Uncharacterized protein (OsJ_23660), Oryza sativa

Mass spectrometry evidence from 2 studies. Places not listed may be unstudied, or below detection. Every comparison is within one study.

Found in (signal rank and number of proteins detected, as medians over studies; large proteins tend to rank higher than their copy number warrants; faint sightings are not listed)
seed  #1200 of 6000 (1 study)
leaf  #3000 of 7700 (2 studies, 2300 to 3700)

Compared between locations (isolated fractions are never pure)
seed vs leaf, in Oryza sativa: 4.6× higher (n=3)